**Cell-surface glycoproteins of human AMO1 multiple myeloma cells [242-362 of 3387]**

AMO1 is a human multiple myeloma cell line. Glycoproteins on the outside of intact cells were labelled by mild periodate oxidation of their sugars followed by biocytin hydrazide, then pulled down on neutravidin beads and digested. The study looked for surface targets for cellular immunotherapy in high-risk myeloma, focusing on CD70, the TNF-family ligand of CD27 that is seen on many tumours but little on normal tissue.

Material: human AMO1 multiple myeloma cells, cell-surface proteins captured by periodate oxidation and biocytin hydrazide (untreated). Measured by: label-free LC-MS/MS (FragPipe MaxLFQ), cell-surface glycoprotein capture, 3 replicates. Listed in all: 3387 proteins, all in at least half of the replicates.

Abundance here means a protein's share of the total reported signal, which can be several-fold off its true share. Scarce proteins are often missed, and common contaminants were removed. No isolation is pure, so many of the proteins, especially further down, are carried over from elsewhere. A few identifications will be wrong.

{"symbol": "RACK1", "accession": "P63244", "protein name": "Small ribosomal subunit protein RACK1", "share (%)": 0.068, "seen in": "3/3", "usual location": "cell membrane and cytoplasm"}
{"symbol": "GANAB", "accession": "Q14697", "protein name": "Neutral alpha-glucosidase AB", "share (%)": 0.068, "seen in": "3/3", "usual location": "endoplasmic reticulum and Golgi"}
{"symbol": "CD81", "accession": "P60033", "protein name": "CD81 antigen", "share (%)": 0.067, "seen in": "3/3", "usual location": "cell membrane and basolateral cell membrane"}
{"symbol": "EPRS1", "accession": "P07814", "protein name": "Bifunctional glutamate/proline--tRNA ligase", "share (%)": 0.067, "seen in": "3/3", "usual location": "cytoplasm and cytosol"}
{"symbol": "NT5E", "accession": "P21589", "protein name": "5'-nucleotidase", "share (%)": 0.067, "seen in": "3/3", "usual location": "cell membrane"}
{"symbol": "RPL5", "accession": "P46777", "protein name": "Large ribosomal subunit protein uL18", "share (%)": 0.067, "seen in": "3/3", "usual location": "cytoplasm and nucleus"}
{"symbol": "SSR4", "accession": "P51571", "protein name": "Translocon-associated protein subunit delta", "share (%)": 0.067, "seen in": "3/3", "usual location": "endoplasmic reticulum"}
{"symbol": "CD46", "accession": "P15529", "protein name": "Membrane cofactor protein", "share (%)": 0.066, "seen in": "3/3", "usual location": "cytoplasmic vesicle and secretory vesicle"}
{"symbol": "RAC2", "accession": "P15153", "protein name": "Ras-related C3 botulinum toxin substrate 2", "share (%)": 0.066, "seen in": "3/3", "usual location": "cytoplasm"}
{"symbol": "GFPT1", "accession": "Q06210", "protein name": "Glutamine--fructose-6-phosphate aminotransferase [isomerizing] 1", "share (%)": 0.066, "seen in": "3/3", "usual location": ""}
{"symbol": "CERS2", "accession": "Q96G23", "protein name": "Ceramide synthase 2", "share (%)": 0.066, "seen in": "3/3", "usual location": "endoplasmic reticulum"}
{"symbol": "SLC43A1", "accession": "O75387", "protein name": "Large neutral amino acids transporter small subunit 3", "share (%)": 0.065, "seen in": "3/3", "usual location": "cell membrane and apical cell membrane"}
{"symbol": "GLG1", "accession": "Q92896", "protein name": "Golgi apparatus protein 1", "share (%)": 0.065, "seen in": "3/3", "usual location": "Golgi and cytoplasm"}
{"symbol": "NSUN2", "accession": "Q08J23", "protein name": "RNA cytosine C(5)-methyltransferase NSUN2", "share (%)": 0.064, "seen in": "3/3", "usual location": "nucleus and nucleolus"}
{"symbol": "DKC1", "accession": "O60832", "protein name": "H/ACA ribonucleoprotein complex subunit DKC1", "share (%)": 0.064, "seen in": "3/3", "usual location": "nucleus and nucleolus"}
{"symbol": "LGALS3", "accession": "P17931", "protein name": "Galectin-3", "share (%)": 0.064, "seen in": "3/3", "usual location": "cytoplasm and nucleus"}
{"symbol": "FLNA", "accession": "P21333", "protein name": "Filamin-A", "share (%)": 0.064, "seen in": "3/3", "usual location": "cytoplasm and cell cortex"}
{"symbol": "CD99", "accession": "P14209", "protein name": "CD99 antigen", "share (%)": 0.064, "seen in": "3/3", "usual location": "membrane"}
{"symbol": "PKM", "accession": "P14618", "protein name": "Pyruvate kinase PKM", "share (%)": 0.064, "seen in": "3/3", "usual location": "cytoplasm and nucleus"}
{"symbol": "ERCC4", "accession": "Q92889", "protein name": "DNA repair endonuclease XPF", "share (%)": 0.064, "seen in": "2/3", "usual location": "nucleus and chromosome"}
{"symbol": "XRCC6", "accession": "P12956", "protein name": "X-ray repair cross-complementing protein 6", "share (%)": 0.063, "seen in": "3/3", "usual location": "nucleus and chromosome"}
{"symbol": "TOP2B", "accession": "Q02880", "protein name": "DNA topoisomerase 2-beta", "share (%)": 0.062, "seen in": "3/3", "usual location": "nucleus and nucleolus"}
{"symbol": "PRKDC", "accession": "P78527", "protein name": "DNA-dependent protein kinase catalytic subunit", "share (%)": 0.062, "seen in": "3/3", "usual location": "nucleus and nucleolus"}
{"symbol": "DLST", "accession": "P36957", "protein name": "Dihydrolipoyllysine-residue succinyltransferase component of 2-oxoglutarate dehydrogenase complex, mitochondrial", "share (%)": 0.062, "seen in": "3/3", "usual location": "mitochondrion and nucleus"}
{"symbol": "VDAC1", "accession": "P21796", "protein name": "Non-selective voltage-gated ion channel VDAC1", "share (%)": 0.062, "seen in": "3/3", "usual location": "mitochondrion and cell membrane"}
{"symbol": "CD4", "accession": "P01730", "protein name": "T-cell surface glycoprotein CD4", "share (%)": 0.062, "seen in": "3/3", "usual location": "cell membrane"}
{"symbol": "COX7A2", "accession": "P14406", "protein name": "Cytochrome c oxidase subunit 7A2, mitochondrial", "share (%)": 0.061, "seen in": "3/3", "usual location": "mitochondrion"}
{"symbol": "NOMO2", "accession": "Q5JPE7", "protein name": "BOS complex subunit NOMO2", "share (%)": 0.061, "seen in": "3/3", "usual location": "endoplasmic reticulum"}
{"symbol": "TM9SF3", "accession": "Q9HD45", "protein name": "Transmembrane 9 superfamily member 3", "share (%)": 0.061, "seen in": "3/3", "usual location": "membrane"}
{"symbol": "NDUFA9", "accession": "Q16795", "protein name": "NADH dehydrogenase [ubiquinone] 1 alpha subcomplex subunit 9, mitochondrial", "share (%)": 0.061, "seen in": "3/3", "usual location": "mitochondrion"}
{"symbol": "ILF2", "accession": "Q12905", "protein name": "Interleukin enhancer-binding factor 2", "share (%)": 0.061, "seen in": "3/3", "usual location": "nucleus and nucleolus"}
{"symbol": "GAR1", "accession": "Q9NY12", "protein name": "H/ACA ribonucleoprotein complex subunit 1", "share (%)": 0.061, "seen in": "3/3", "usual location": "nucleus and nucleolus"}
{"symbol": "PTPN6", "accession": "P29350", "protein name": "Tyrosine-protein phosphatase non-receptor type 6", "share (%)": 0.06, "seen in": "3/3", "usual location": "cytoplasm and nucleus"}
{"symbol": "AHNAK", "accession": "Q09666", "protein name": "Neuroblast differentiation-associated protein AHNAK", "share (%)": 0.06, "seen in": "3/3", "usual location": "nucleus"}
{"symbol": "EVI2A", "accession": "P22794", "protein name": "Protein EVI2A", "share (%)": 0.06, "seen in": "3/3", "usual location": "membrane"}
{"symbol": "COPG1", "accession": "Q9Y678", "protein name": "Coatomer subunit gamma-1", "share (%)": 0.06, "seen in": "3/3", "usual location": "cytoplasm and Golgi"}
{"symbol": "CCR10", "accession": "P46092", "protein name": "C-C chemokine receptor type 10", "share (%)": 0.06, "seen in": "3/3", "usual location": "cell membrane"}
{"symbol": "GPC6", "accession": "Q9Y625", "protein name": "Glypican-6", "share (%)": 0.06, "seen in": "3/3", "usual location": "cell membrane and secreted"}
{"symbol": "IMMT", "accession": "Q16891", "protein name": "MICOS complex subunit MIC60", "share (%)": 0.06, "seen in": "3/3", "usual location": "mitochondrion"}
{"symbol": "TXN", "accession": "P10599", "protein name": "Thioredoxin", "share (%)": 0.059, "seen in": "3/3", "usual location": "nucleus and cytoplasm"}
{"symbol": "GCN1", "accession": "Q92616", "protein name": "Stalled ribosome sensor GCN1", "share (%)": 0.059, "seen in": "3/3", "usual location": "cytoplasm"}
{"symbol": "RAB10", "accession": "P61026", "protein name": "Ras-related protein Rab-10", "share (%)": 0.059, "seen in": "3/3", "usual location": "cytoplasmic vesicle membrane and Golgi"}
{"symbol": "DDX18", "accession": "Q9NVP1", "protein name": "ATP-dependent RNA helicase DDX18", "share (%)": 0.059, "seen in": "3/3", "usual location": "nucleus and nucleolus"}
{"symbol": "PCBP1", "accession": "Q15365", "protein name": "Poly(rC)-binding protein 1", "share (%)": 0.059, "seen in": "3/3", "usual location": "nucleus and cytoplasm"}
{"symbol": "SLC30A1", "accession": "Q9Y6M5", "protein name": "Proton-coupled zinc antiporter SLC30A1", "share (%)": 0.058, "seen in": "3/3", "usual location": "cell membrane and basolateral cell membrane"}
{"symbol": "PFN1", "accession": "P07737", "protein name": "Profilin-1", "share (%)": 0.058, "seen in": "3/3", "usual location": "cytoplasm and cytoskeleton"}
{"symbol": "RPL24", "accession": "P83731", "protein name": "Large ribosomal subunit protein eL24", "share (%)": 0.058, "seen in": "3/3", "usual location": "cytoplasm"}
{"symbol": "XPOT", "accession": "O43592", "protein name": "Exportin-T", "share (%)": 0.058, "seen in": "3/3", "usual location": "nucleus and cytoplasm"}
{"symbol": "CFL1", "accession": "P23528", "protein name": "Cofilin-1", "share (%)": 0.058, "seen in": "3/3", "usual location": "nucleus and cytoplasm"}
{"symbol": "PRPF31", "accession": "Q8WWY3", "protein name": "U4/U6 small nuclear ribonucleoprotein Prp31", "share (%)": 0.058, "seen in": "3/3", "usual location": "nucleus and cajal body"}
{"symbol": "GLUD1", "accession": "P00367", "protein name": "Glutamate dehydrogenase 1, mitochondrial", "share (%)": 0.058, "seen in": "3/3", "usual location": "mitochondrion and endoplasmic reticulum"}
{"symbol": "LILRB1", "accession": "Q8NHL6", "protein name": "Leukocyte immunoglobulin-like receptor subfamily B member 1", "share (%)": 0.058, "seen in": "3/3", "usual location": "cell membrane and secreted"}
{"symbol": "ITGB7", "accession": "P26010", "protein name": "Integrin beta-7", "share (%)": 0.058, "seen in": "3/3", "usual location": "cell membrane"}
{"symbol": "HNRNPUL2", "accession": "Q1KMD3", "protein name": "Heterogeneous nuclear ribonucleoprotein U-like protein 2", "share (%)": 0.058, "seen in": "3/3", "usual location": "nucleus"}
{"symbol": "RPS5", "accession": "P46782", "protein name": "Small ribosomal subunit protein uS7", "share (%)": 0.057, "seen in": "3/3", "usual location": "cytoplasm and nucleus"}
{"symbol": "RPS23", "accession": "P62266", "protein name": "Small ribosomal subunit protein uS12", "share (%)": 0.057, "seen in": "3/3", "usual location": "cytoplasm and cytosol"}
{"symbol": "MYL6", "accession": "P60660", "protein name": "Myosin light polypeptide 6", "share (%)": 0.057, "seen in": "3/3", "usual location": ""}
{"symbol": "EEF2", "accession": "P13639", "protein name": "Elongation factor 2", "share (%)": 0.057, "seen in": "3/3", "usual location": "cytoplasm and nucleus"}
{"symbol": "COPB1", "accession": "P53618", "protein name": "Coatomer subunit beta", "share (%)": 0.057, "seen in": "3/3", "usual location": "cytoplasm and Golgi"}
{"symbol": "SPCS2", "accession": "Q15005", "protein name": "Signal peptidase complex subunit 2", "share (%)": 0.057, "seen in": "3/3", "usual location": "endoplasmic reticulum"}
{"symbol": "PDCD11", "accession": "Q14690", "protein name": "Protein RRP5 homolog", "share (%)": 0.056, "seen in": "3/3", "usual location": "nucleus and nucleolus"}
{"symbol": "SYPL1", "accession": "Q16563", "protein name": "Synaptophysin-like protein 1", "share (%)": 0.056, "seen in": "3/3", "usual location": "cytoplasmic vesicle membrane and melanosome"}
{"symbol": "LGALS1", "accession": "P09382", "protein name": "Galectin-1", "share (%)": 0.056, "seen in": "3/3", "usual location": "secreted and extracellular space"}
{"symbol": "SLC39A10", "accession": "Q9ULF5", "protein name": "Zinc transporter ZIP10", "share (%)": 0.056, "seen in": "3/3", "usual location": "cell membrane and apical cell membrane"}
{"symbol": "SEC61A1", "accession": "P61619", "protein name": "Protein transport protein Sec61 subunit alpha isoform 1", "share (%)": 0.055, "seen in": "3/3", "usual location": "endoplasmic reticulum"}
{"symbol": "CSE1L", "accession": "P55060", "protein name": "Exportin-2", "share (%)": 0.055, "seen in": "3/3", "usual location": "cytoplasm and nucleus"}
{"symbol": "RPS25", "accession": "P62851", "protein name": "Small ribosomal subunit protein eS25", "share (%)": 0.055, "seen in": "3/3", "usual location": "cytoplasm"}
{"symbol": "DAG1", "accession": "Q14118", "protein name": "Dystroglycan 1", "share (%)": 0.055, "seen in": "3/3", "usual location": "secreted and extracellular space"}
{"symbol": "H2AC18", "accession": "Q6FI13", "protein name": "Histone H2A type 2-A", "share (%)": 0.054, "seen in": "3/3", "usual location": "nucleus and chromosome"}
{"symbol": "DYNC1H1", "accession": "Q14204", "protein name": "Cytoplasmic dynein 1 heavy chain 1", "share (%)": 0.054, "seen in": "3/3", "usual location": "cytoplasm and cytoskeleton"}
{"symbol": "PFKP", "accession": "Q01813", "protein name": "ATP-dependent 6-phosphofructokinase, platelet type", "share (%)": 0.054, "seen in": "3/3", "usual location": "cytoplasm"}
{"symbol": "PPIB", "accession": "P23284", "protein name": "Peptidyl-prolyl cis-trans isomerase B", "share (%)": 0.054, "seen in": "3/3", "usual location": "virion and endoplasmic reticulum"}
{"symbol": "LARS1", "accession": "Q9P2J5", "protein name": "Leucine--tRNA ligase, cytoplasmic", "share (%)": 0.054, "seen in": "3/3", "usual location": "cytoplasm"}
{"symbol": "HSD17B12", "accession": "Q53GQ0", "protein name": "Very-long-chain 3-oxoacyl-CoA reductase", "share (%)": 0.054, "seen in": "3/3", "usual location": "endoplasmic reticulum"}
{"symbol": "SEL1L", "accession": "Q9UBV2", "protein name": "Protein sel-1 homolog 1", "share (%)": 0.054, "seen in": "3/3", "usual location": "endoplasmic reticulum"}
{"symbol": "SEMA4A", "accession": "Q9H3S1", "protein name": "Semaphorin-4A", "share (%)": 0.054, "seen in": "3/3", "usual location": "cell membrane"}
{"symbol": "COPE", "accession": "O14579", "protein name": "Coatomer subunit epsilon", "share (%)": 0.054, "seen in": "3/3", "usual location": "cytoplasm and Golgi"}
{"symbol": "ERP29", "accession": "P30040", "protein name": "Endoplasmic reticulum resident protein 29", "share (%)": 0.053, "seen in": "3/3", "usual location": "endoplasmic reticulum and melanosome"}
{"symbol": "RPL8", "accession": "P62917", "protein name": "Large ribosomal subunit protein uL2", "share (%)": 0.053, "seen in": "3/3", "usual location": "cytoplasm"}
{"symbol": "ACAT1", "accession": "P24752", "protein name": "Acetyl-CoA acetyltransferase, mitochondrial", "share (%)": 0.053, "seen in": "3/3", "usual location": "mitochondrion"}
{"symbol": "CALU", "accession": "O43852", "protein name": "Calumenin", "share (%)": 0.053, "seen in": "3/3", "usual location": "endoplasmic reticulum and Golgi"}
{"symbol": "PRDX4", "accession": "Q13162", "protein name": "Peroxiredoxin-4", "share (%)": 0.053, "seen in": "3/3", "usual location": "cytoplasm and endoplasmic reticulum"}
{"symbol": "DDX5", "accession": "P17844", "protein name": "Probable ATP-dependent RNA helicase DDX5", "share (%)": 0.052, "seen in": "3/3", "usual location": "nucleus and nucleolus"}
{"symbol": "PTPRA", "accession": "P18433", "protein name": "Receptor-type tyrosine-protein phosphatase alpha", "share (%)": 0.052, "seen in": "3/3", "usual location": "cell membrane and cell junction"}
{"symbol": "NONO", "accession": "Q15233", "protein name": "Non-POU domain-containing octamer-binding protein", "share (%)": 0.052, "seen in": "3/3", "usual location": "nucleus and nucleolus"}
{"symbol": "HNRNPK", "accession": "P61978", "protein name": "Heterogeneous nuclear ribonucleoprotein K", "share (%)": 0.052, "seen in": "3/3", "usual location": "cytoplasm and nucleus"}
{"symbol": "EIF3F", "accession": "O00303", "protein name": "Eukaryotic translation initiation factor 3 subunit F", "share (%)": 0.052, "seen in": "3/3", "usual location": "cytoplasm"}
{"symbol": "RPS12", "accession": "P25398", "protein name": "Small ribosomal subunit protein eS12", "share (%)": 0.052, "seen in": "3/3", "usual location": "cytoplasm and nucleus"}
{"symbol": "DNAJB11", "accession": "Q9UBS4", "protein name": "DnaJ homolog subfamily B member 11", "share (%)": 0.052, "seen in": "3/3", "usual location": "endoplasmic reticulum"}
{"symbol": "RAB1B", "accession": "Q9H0U4", "protein name": "Ras-related protein Rab-1B", "share (%)": 0.052, "seen in": "3/3", "usual location": "cytoplasm and membrane"}
{"symbol": "PRDX1", "accession": "Q06830", "protein name": "Peroxiredoxin-1", "share (%)": 0.051, "seen in": "3/3", "usual location": "cytoplasm and melanosome"}
{"symbol": "PSMC1", "accession": "P62191", "protein name": "26S proteasome regulatory subunit 4", "share (%)": 0.051, "seen in": "3/3", "usual location": "cytoplasm and nucleus"}
{"symbol": "VDAC3", "accession": "Q9Y277", "protein name": "Non-selective voltage-gated ion channel VDAC3", "share (%)": 0.051, "seen in": "3/3", "usual location": "mitochondrion and membrane"}
{"symbol": "PDCD6IP", "accession": "Q8WUM4", "protein name": "Programmed cell death 6-interacting protein", "share (%)": 0.051, "seen in": "3/3", "usual location": "cytoplasm and cytosol"}
{"symbol": "SRRM2", "accession": "Q9UQ35", "protein name": "Serine/arginine repetitive matrix protein 2", "share (%)": 0.051, "seen in": "3/3", "usual location": "nucleus"}
{"symbol": "PLPP6", "accession": "Q8IY26", "protein name": "Polyisoprenoid diphosphate/phosphate phosphohydrolase PLPP6", "share (%)": 0.051, "seen in": "3/3", "usual location": "endoplasmic reticulum and nucleus"}
{"symbol": "RPL18A", "accession": "Q02543", "protein name": "Large ribosomal subunit protein eL20", "share (%)": 0.051, "seen in": "3/3", "usual location": "cytoplasm"}
{"symbol": "ABCC4", "accession": "O15439", "protein name": "ATP-binding cassette sub-family C member 4", "share (%)": 0.05, "seen in": "3/3", "usual location": "basolateral cell membrane and apical cell membrane"}
{"symbol": "PLXNC1", "accession": "O60486", "protein name": "Plexin-C1", "share (%)": 0.05, "seen in": "3/3", "usual location": "membrane"}
{"symbol": "STT3B", "accession": "Q8TCJ2", "protein name": "Dolichyl-diphosphooligosaccharide--protein glycosyltransferase subunit STT3B", "share (%)": 0.05, "seen in": "3/3", "usual location": "endoplasmic reticulum"}
{"symbol": "PLXNA1", "accession": "Q9UIW2", "protein name": "Plexin-A1", "share (%)": 0.05, "seen in": "3/3", "usual location": "cell membrane"}
{"symbol": "HNRNPH3", "accession": "P31942", "protein name": "Heterogeneous nuclear ribonucleoprotein H3", "share (%)": 0.05, "seen in": "3/3", "usual location": "nucleus"}
{"symbol": "YBX1", "accession": "P67809", "protein name": "Y-box-binding protein 1", "share (%)": 0.05, "seen in": "3/3", "usual location": "cytoplasm and nucleus"}
{"symbol": "TIMM44", "accession": "O43615", "protein name": "Mitochondrial import inner membrane translocase subunit TIM44", "share (%)": 0.049, "seen in": "3/3", "usual location": "mitochondrion"}
{"symbol": "EHD1", "accession": "Q9H4M9", "protein name": "EH domain-containing protein 1", "share (%)": 0.049, "seen in": "3/3", "usual location": "recycling endosome membrane and early endosome membrane"}
{"symbol": "IPO5", "accession": "O00410", "protein name": "Importin-5", "share (%)": 0.049, "seen in": "3/3", "usual location": "cytoplasm and nucleus"}
{"symbol": "CLPX", "accession": "O76031", "protein name": "ATP-dependent clpX-like chaperone, mitochondrial", "share (%)": 0.049, "seen in": "3/3", "usual location": "mitochondrion"}
{"symbol": "AIMP2", "accession": "Q13155", "protein name": "Aminoacyl tRNA synthase complex-interacting multifunctional protein 2", "share (%)": 0.049, "seen in": "3/3", "usual location": "cytoplasm and cytosol"}
{"symbol": "SLC6A9", "accession": "P48067", "protein name": "Sodium- and chloride-dependent glycine transporter 1", "share (%)": 0.049, "seen in": "3/3", "usual location": "cell membrane"}
{"symbol": "PARP1", "accession": "P09874", "protein name": "Poly [ADP-ribose] polymerase 1", "share (%)": 0.049, "seen in": "3/3", "usual location": "chromosome and nucleus"}
{"symbol": "COX6A1", "accession": "P12074", "protein name": "Cytochrome c oxidase subunit 6A1, mitochondrial", "share (%)": 0.049, "seen in": "3/3", "usual location": "mitochondrion"}
{"symbol": "RPL34", "accession": "P49207", "protein name": "Large ribosomal subunit protein eL34", "share (%)": 0.049, "seen in": "3/3", "usual location": "cytoplasm and cytosol"}
{"symbol": "RPS17", "accession": "P08708", "protein name": "Small ribosomal subunit protein eS17", "share (%)": 0.048, "seen in": "3/3", "usual location": "cytoplasm and nucleus"}
{"symbol": "SCARB1", "accession": "Q8WTV0", "protein name": "Scavenger receptor class B member 1", "share (%)": 0.048, "seen in": "3/3", "usual location": "cell membrane and membrane"}
{"symbol": "LRRC59", "accession": "Q96AG4", "protein name": "Leucine-rich repeat-containing protein 59", "share (%)": 0.048, "seen in": "3/3", "usual location": "microsome membrane and endoplasmic reticulum"}
{"symbol": "SLC25A11", "accession": "Q02978", "protein name": "Mitochondrial 2-oxoglutarate/malate carrier protein", "share (%)": 0.048, "seen in": "3/3", "usual location": "mitochondrion"}
{"symbol": "RPL32", "accession": "P62910", "protein name": "Large ribosomal subunit protein eL32", "share (%)": 0.048, "seen in": "3/3", "usual location": "cytoplasm"}
{"symbol": "GOT2", "accession": "P00505", "protein name": "Aspartate aminotransferase, mitochondrial", "share (%)": 0.048, "seen in": "3/3", "usual location": "mitochondrion and cell membrane"}
{"symbol": "BLTP3A", "accession": "Q6BDS2", "protein name": "Bridge-like lipid transfer protein family member 3A", "share (%)": 0.048, "seen in": "2/3", "usual location": "late endosome"}
{"symbol": "RPL7A", "accession": "P62424", "protein name": "Large ribosomal subunit protein eL8", "share (%)": 0.047, "seen in": "3/3", "usual location": "cytoplasm"}
{"symbol": "NDUFS1", "accession": "P28331", "protein name": "NADH-ubiquinone oxidoreductase 75 kDa subunit, mitochondrial", "share (%)": 0.047, "seen in": "3/3", "usual location": "mitochondrion"}